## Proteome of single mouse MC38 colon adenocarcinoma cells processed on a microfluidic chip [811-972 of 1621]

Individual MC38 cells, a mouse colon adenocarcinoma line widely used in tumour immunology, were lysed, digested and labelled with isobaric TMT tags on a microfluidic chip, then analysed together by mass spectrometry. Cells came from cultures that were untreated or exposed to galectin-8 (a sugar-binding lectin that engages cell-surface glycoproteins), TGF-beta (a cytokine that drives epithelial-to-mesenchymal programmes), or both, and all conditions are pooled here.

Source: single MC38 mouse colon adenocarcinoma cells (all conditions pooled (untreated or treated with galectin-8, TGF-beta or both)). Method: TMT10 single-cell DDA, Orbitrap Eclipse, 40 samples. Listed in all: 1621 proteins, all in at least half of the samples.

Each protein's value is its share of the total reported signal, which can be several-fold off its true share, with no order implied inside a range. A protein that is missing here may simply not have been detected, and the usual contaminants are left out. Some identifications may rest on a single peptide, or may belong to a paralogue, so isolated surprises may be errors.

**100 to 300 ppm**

| gene name | protein id | protein |
| --- | --- | --- |
| Abi1 | Q8CBW3 | Abl interactor 1 |
| Acy1 | Q99JW2 | Aminoacylase-1 |
| Adh5 | P28474 | Alcohol dehydrogenase class-3 |
| Ankle2 | Q6P1H6 | Ankyrin repeat and LEM domain-containing protein 2 |
| Ap2m1 | P84091 | AP-2 complex subunit mu |
| Apex1 | P28352 | DNA repair nuclease/redox regulator APEX1 |
| Arf5 | P84084 | ADP-ribosylation factor 5 |
| Arfgap2 | Q99K28 | ADP-ribosylation factor GTPase-activating protein 2 |
| Arglu1 | Q3UL36 | Arginine and glutamate-rich protein 1 |
| Arpc3 | Q9JM76 | Actin-related protein 2/3 complex subunit 3 |
| Atp5mk | Q78IK2 | ATP synthase F(0) complex subunit k, mitochondrial |
| Atp6v1b2 | P62814 | V-type proton ATPase subunit B, brain isoform |
| Baz1b | Q9Z277 | Tyrosine-protein kinase BAZ1B |
| Bcap31 | Q61335 | B-cell receptor-associated protein 31 |
| Bcat1 | P24288 | Branched-chain-amino-acid aminotransferase, cytosolic |
| Bpnt1 | Q9Z0S1 | 3'(2'),5'-bisphosphate nucleotidase 1 |
| Bub3 | Q9WVA3 | Mitotic checkpoint protein BUB3 |
| Cacybp | Q9CXW3 | Calcyclin-binding protein |
| Cat | P24270 | Catalase |
| Ccdc124 | Q9D8X2 | Coiled-coil domain-containing protein 124 |
| Ccdc6 | D3YZP9 | Coiled-coil domain-containing protein 6 |
| Cdk1 | P11440 | Cyclin-dependent kinase 1 |
| Cdkn2aip | Q8BI72 | CDKN2A-interacting protein |
| Cenpe | Q6RT24 | Centromere-associated protein E |
| Cgnl1 | Q6AW69 | Cingulin-like protein 1 |
| Chordc1 | Q9D1P4 | Cysteine and histidine-rich domain-containing protein 1 |
| Ciapin1 | Q8WTY4 | Anamorsin |
| Cnn2 | Q08093 | Calponin-2 |
| Copg1 | Q9QZE5 | Coatomer subunit gamma-1 |
| Cops3 | O88543 | COP9 signalosome complex subunit 3 |
| Cops4 | O88544 | COP9 signalosome complex subunit 4 |
| Copz1 | P61924 | Coatomer subunit zeta-1 |
| Coro1b | Q9WUM3 | Coronin-1B |
| Cotl1 | Q9CQI6 | Coactosin-like protein |
| Cox5b | P19536 | Cytochrome c oxidase subunit 5B, mitochondrial |
| Cox6c | Q9CPQ1 | Cytochrome c oxidase subunit 6C |
| Csnk2a1 | Q60737 | Casein kinase II subunit alpha |
| Cyb5r3 | Q9DCN2 | NADH-cytochrome b5 reductase 3 |
| Cycs | P62897 | Cytochrome c, somatic |
| Dbnl | Q62418 | Drebrin-like protein |
| Dcps | Q9DAR7 | m7GpppX diphosphatase |
| Ddx17 | Q501J6 | Probable ATP-dependent RNA helicase DDX17 |
| Ddx18 | Q8K363 | ATP-dependent RNA helicase DDX18 |
| Denr | Q9CQJ6 | Density-regulated protein |
| Dnajc3 | Q91YW3 | DnaJ homolog subfamily C member 3 |
| Dnmt1 | P13864 | DNA (cytosine-5)-methyltransferase 1 |
| Dpp3 | Q99KK7 | Dipeptidyl peptidase 3 |
| Dut | Q9CQ43 | Deoxyuridine 5'-triphosphate nucleotidohydrolase |
| Edc4 | Q3UJB9 | Enhancer of mRNA-decapping protein 4 |
| Eif1a | Q60872 | Eukaryotic translation initiation factor 1A |
| Eif3k | Q9DBZ5 | Eukaryotic translation initiation factor 3 subunit K |
| ENSEMBL:ENSBTAP00000038329 | ENSEMBL:ENSBTAP00000038329 | (Bos taurus) 9 kDa protein |
| Eps8l2 | Q99K30 | Epidermal growth factor receptor kinase substrate 8-like protein 2 |
| Etfb | Q9DCW4 | Electron transfer flavoprotein subunit beta |
| Farsb | Q9WUA2 | Phenylalanine--tRNA ligase beta subunit |
| Fkbp2 | P45878 | Peptidyl-prolyl cis-trans isomerase FKBP2 |
| Gba1 | P17439 | Lysosomal acid glucosylceramidase |
| Gdi1 | P50396 | Rab GDP dissociation inhibitor alpha |
| Glo1 | Q9CPU0 | Lactoylglutathione lyase |
| Glod4 | Q9CPV4 | Glyoxalase domain-containing protein 4 |
| Gnl3 | Q8CI11 | Guanine nucleotide-binding protein-like 3 |
| Gpd2 | Q64521 | Glycerol-3-phosphate dehydrogenase, mitochondrial |
| Hcfc1 | Q61191 | Host cell factor 1 |
| Hells | Q60848 | Lymphocyte-specific helicase |
| Hk1 | P17710 | Hexokinase-1 |
| Hk2 | O08528 | Hexokinase-2 |
| Hmgb3 | O54879 | High mobility group protein B3 |
| Hp1bp3 | Q3TEA8 | Heterochromatin protein 1-binding protein 3 |
| Hpf1 | Q8CFE2 | Histone PARylation factor 1 |
| Hsd17b4 | P51660 | Peroxisomal multifunctional enzyme type 2 |
| Hspa1b | P17879 | Heat shock 70 kDa protein 1B |
| Idh1 | O88844 | Isocitrate dehydrogenase [NADP] cytoplasmic |
| Ilk | O55222 | Scaffold protein ILK |
| Ipo11 | Q8K2V6 | Importin-11 |
| Ipo9 | Q91YE6 | Importin-9 |
| Kmt2a | P55200 | Histone-lysine N-methyltransferase 2A |
| Lamb1 | P02469 | Laminin subunit beta-1 |
| Lamp1 | P11438 | Lysosome-associated membrane glycoprotein 1 |
| Ldhb | P16125 | L-lactate dehydrogenase B chain |
| Leng9 | Q8BTN6 | Leukocyte receptor cluster member 9 |
| Lgals3 | P16110 | Galectin-3 |
| Lman1 | Q9D0F3 | Protein ERGIC-53 |
| Lsm2 | O35900 | U6 snRNA-associated Sm-like protein LSm2 |
| Marcksl1 | P28667 | MARCKS-related protein |
| Micall2 | Q3TN34 | MICAL-like protein 2 |
| Mrps23 | Q8VE22 | Small ribosomal subunit protein mS23 |
| Myef2 | Q8C854 | Myelin expression factor 2 |
| Myo1c | Q9WTI7 | Unconventional myosin-Ic |
| Myof | Q69ZN7 | Myoferlin |
| Nampt | Q99KQ4 | Nicotinamide phosphoribosyltransferase |
| Nedd8 | P29595 | Ubiquitin-like protein NEDD8 |
| Nrdc | Q8BHG1 | Nardilysin |
| Nudt21 | Q9CQF3 | Cleavage and polyadenylation specificity factor subunit 5 |
| Nup50 | Q9JIH2 | Nuclear pore complex protein Nup50 |
| Nvl | Q9DBY8 | Nuclear valosin-containing protein-like |
| Ostf1 | Q62422 | Osteoclast-stimulating factor 1 |
| Otub1 | Q7TQI3 | Ubiquitin thioesterase OTUB1 |
| Pck2 | Q8BH04 | Phosphoenolpyruvate carboxykinase [GTP], mitochondrial |
| Pdcd11 | Q6NS46 | Protein RRP5 homolog |
| Pdlim5 | Q8CI51 | PDZ and LIM domain protein 5 |
| Pds5a | Q6A026 | Sister chromatid cohesion protein PDS5 homolog A |
| Pfdn5 | Q9WU28 | Prefoldin subunit 5 |
| Pfkp | Q9WUA3 | ATP-dependent 6-phosphofructokinase, platelet type |
| Pgls | Q9CQ60 | 6-phosphogluconolactonase |
| Pgm2 | Q7TSV4 | Phosphopentomutase |
| Pgrmc1 | O55022 | Membrane-associated progesterone receptor component 1 |
| Pnn | O35691 | Pinin |
| Ppfibp1 | Q8C8U0 | Liprin-beta-1 |
| Ppp1ca | P62137 | Serine/threonine-protein phosphatase PP1-alpha catalytic subunit |
| Ppp2r2a | Q6P1F6 | Serine/threonine-protein phosphatase 2A 55 kDa regulatory subunit B alpha isoform |
| Prkar1a | Q9DBC7 | cAMP-dependent protein kinase type I-alpha regulatory subunit |
| Psmb1 | O09061 | Proteasome subunit beta type-1 |
| Psmb5 | O55234 | Proteasome subunit beta type-5 |
| Psmd14 | O35593 | 26S proteasome non-ATPase regulatory subunit 14 |
| Rab1b | Q9D1G1 | Ras-related protein Rab-1B |
| Rab5c | P35278 | Ras-related protein Rab-5C |
| Rad50 | P70388 | DNA repair protein RAD50 |
| Rbbp6 | P97868 | E3 ubiquitin-protein ligase RBBP6 |
| Rbm42 | Q91V81 | RNA-binding protein 42 |
| Rcc1 | Q8VE37 | Regulator of chromosome condensation |
| Rfc1 | P35601 | Replication factor C subunit 1 |
| Rock2 | P70336 | Rho-associated protein kinase 2 |
| Rpl27a | P14115 | Large ribosomal subunit protein uL15 |
| Rprd1b | Q9CSU0 | Regulation of nuclear pre-mRNA domain-containing protein 1B |
| Rps27 | Q6ZWU9 | Small ribosomal subunit protein eS27 |
| Rrp9 | Q91WM3 | U3 small nucleolar RNA-interacting protein 2 |
| Sbno1 | Q689Z5 | Protein strawberry notch homolog 1 |
| Sf3b1 | Q99NB9 | Splicing factor 3B subunit 1 |
| Sf3b4 | Q8QZY9 | Splicing factor 3B subunit 4 |
| Sh3gl1 | Q62419 | Endophilin-A2 |
| Slc16a1 | P53986 | Monocarboxylate transporter 1 |
| Slk | O54988 | STE20-like serine/threonine-protein kinase |
| Snrpd3 | P62320 | Small nuclear ribonucleoprotein Sm D3 |
| Spcs2 | Q9CYN2 | Signal peptidase complex subunit 2 |
| Spr | Q64105 | Sepiapterin reductase |
| Sptbn1 | Q62261 | Spectrin beta chain, non-erythrocytic 1 |
| Srsf7 | Q8BL97 | Serine/arginine-rich splicing factor 7 |
| Srsf9 | Q9D0B0 | Serine/arginine-rich splicing factor 9 |
| Sucla2 | Q9Z2I9 | Succinate--CoA ligase [ADP-forming] subunit beta, mitochondrial |
| Szrd1 | Q6NXN1 | SUZ RNA-binding domain-containing |
| Tars1 | Q9D0R2 | Threonine--tRNA ligase 1, cytoplasmic |
| Tbl2 | Q9R099 | Transducin beta-like protein 2 |
| Tjp1 | P39447 | Tight junction protein 1 |
| Tmem123 | Q91Z22 | Porimin |
| Tmod3 | Q9JHJ0 | Tropomodulin-3 |
| Trir | Q9D735 | Telomerase RNA component interacting RNase |
| Ttc1 | Q91Z38 | Tetratricopeptide repeat protein 1 |
| Txndc12 | Q9CQU0 | Thioredoxin domain-containing protein 12 |
| Ube2c | Q9D1C1 | Ubiquitin-conjugating enzyme E2 C |
| Ube2l3 | P68037 | Ubiquitin-conjugating enzyme E2 L3 |
| Uchl3 | Q9JKB1 | Ubiquitin carboxyl-terminal hydrolase isozyme L3 |
| Ugdh | O70475 | UDP-glucose 6-dehydrogenase |
| Ugp2 | Q91ZJ5 | UTP--glucose-1-phosphate uridylyltransferase |
| Vps29 | Q9QZ88 | Vacuolar protein sorting-associated protein 29 |
| Vps35 | Q9EQH3 | Vacuolar protein sorting-associated protein 35 |
| Wdfy4 | E9Q2M9 | WD repeat- and FYVE domain-containing protein 4 |
| Wdr1 | O88342 | WD repeat-containing protein 1 |
| Wdr70 | Q3TWF6 | WD repeat-containing protein 70 |
| Xpo5 | Q924C1 | Exportin-5 |
| Zfr | O88532 | Zinc finger RNA-binding protein |
| Zpr1 | Q62384 | Zinc finger protein ZPR1 |
| Zranb2 | Q9R020 | Zinc finger Ran-binding domain-containing protein 2 |